# Cyp20a1 (Cytochrome P450 20A1), Rattus norvegicus

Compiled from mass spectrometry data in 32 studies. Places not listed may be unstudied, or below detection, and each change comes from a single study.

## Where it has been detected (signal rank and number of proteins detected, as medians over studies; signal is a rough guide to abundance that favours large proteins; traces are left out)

• RCS cells | no. 490 of 3400 (1 study)
• cardiac fibroblasts | no. 670 of 2800 (1 study)
• cultured neuronal cells | no. 1400 of 6300 (1 study)
• INS-1E cells | no. 1900 of 10000 (1 study)
• Sertoli cells | no. 1400 of 4400 (1 study)
• skeletal muscle | no. 900 of 1700 (1 study)
• cardiomyocyte-neuron co-culture | no. 1200 of 2500 (1 study)
• bone marrow mesenchymal stromal cells | no. 2000 of 7300 (1 study)
• NR8383 cells | no. 2000 of 6000 (1 study)
• lung | no. 2200 of 6400 (2 studies, 1700 to 2600)
• cardiomyocytes | no. 1800 of 4200 (2 studies, 1000 to 2600)
• INS-1 832/13 cells | no. 1600 of 3200 (1 study)
• PC12 cells | no. 1700 of 3600 (1 study)
• right ventricle | no. 2100 of 5300 (1 study)
• heart | no. 2600 of 6700 (1 study)
• neurointermediate lobe of pituitary | no. 2800 of 7400 (2 studies, 2300 to 3300)
• astrocytes | no. 2000 of 3700 (1 study)
• glomerulus | no. 2600 of 6200 (1 study)
• prostate | no. 2100 of 3900 (1 study)
• R28 cells | no. 2200 of 4200 (1 study)
• left ventricle | no. 2500 of 5400 (1 study)
• heart primordium | no. 3100 of 7200 (1 study)
• primitive heart tube | no. 3100 of 7100 (1 study)
• kidney | no. 3300 of 7600 (2 studies, 2200 to 4300)
• liver | no. 2500 of 4300 (4 studies, 1600 to 2800)
• atrial cardiomyocytes | no. 2800 of 4400 (1 study)
• kidney tubules | no. 3300 of 5900 (1 study)
• left atrium | no. 3700 of 5600 (1 study)
• right atrium | no. 3700 of 5700 (1 study)

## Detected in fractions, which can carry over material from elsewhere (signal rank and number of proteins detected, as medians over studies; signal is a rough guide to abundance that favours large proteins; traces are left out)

• L6 myoblasts, membranes | no. 500 of 6200 (1 study)
• INS-1E cells, membranes | no. 790 of 9300 (1 study)

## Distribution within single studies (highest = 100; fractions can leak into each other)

• right ventricle 100, left ventricle 62, right atrium 24, left atrium 22
• skeletal muscle 100, lung 16, testis 6
• fractions of INS-1E cells: membranes 100, whole 34, nucleus 17, cytoplasm 2

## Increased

• colonic epithelial cells isolated from male Wistar Munich rats | bile acid diet (1% w/w, 10 days) vs control diet | 1.4x (n=5)
• neonatal rat ventricular myocytes in culture | Tbx18 transduction vs GFP transduction | 1.9x (n=5)

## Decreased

• membrane-enriched fraction of rat L6 myoblast cell line differentiated into myotubes | 3 days of differentiation vs undifferentiated myoblasts | 1.9x (n=3)
• membrane-enriched fraction of rat L6 myoblast cell line differentiated into myotubes | 7-day myotubes vs undifferentiated myoblasts | 2.8x (n=3)
• lungs of neonatal rats | bronchopulmonary dysplasia model with vehicle vs sham | quantified only in Sham (n=6)

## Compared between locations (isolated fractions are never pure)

• Rattus norvegicus | cardiac fibroblasts vs cardiomyocytes | 1.8x higher (n=3)
• Rattus norvegicus INS-1E cells | cytoplasm vs total lysate | 20x lower (n=3)
• Rattus norvegicus INS-1E cells | membrane fraction vs total lysate | 2.4x higher (n=3)
• Rattus norvegicus INS-1E cells | nucleus vs total lysate | 2x lower (n=3)
• heart tissue of rats | left atrium vs left ventricle | 2.7x lower (n=3)
• heart tissue of rats | right atrium vs right ventricle | 4.3x lower (n=3)